Bacteroides thetaiotaomicron BT_1789 (Aminopeptidase)

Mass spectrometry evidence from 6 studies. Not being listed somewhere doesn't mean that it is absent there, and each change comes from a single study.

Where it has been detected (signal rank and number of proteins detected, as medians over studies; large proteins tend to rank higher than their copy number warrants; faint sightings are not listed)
* cultured cells	no. 270 of 1900 (4 studies, 58 to 420)
* cultured cells (Bacteroides thetaiotaomicron with Agathobacter rectalis)	no. 440 of 2000 (1 study)

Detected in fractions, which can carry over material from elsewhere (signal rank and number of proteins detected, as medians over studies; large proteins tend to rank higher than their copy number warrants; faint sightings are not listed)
* cultured cells, membranes	no. 390 of 3200 (1 study)

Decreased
* Bacteroides thetaiotaomicron VPI-5482 cultures in minimal medium; egg-white protein vs glucose as sole carbon source: 1.7-fold (n=3)
* Bacteroides thetaiotaomicron VPI-5482 cultures in minimal medium; soy protein vs glucose as sole carbon source: 1.6-fold (n=3)
* Bacteroides thetaiotaomicron VPI-5482 cultures in minimal medium; egg-white protein vs yeast protein as sole carbon source: 1.6-fold (n=4)
* outer membrane vesicles from cultures of Bacteroides thetaiotaomicron VPI-5482; glucose-6-phosphate dehydrogenase (BT1221) deletion vs wild type: 3.4-fold (n=5)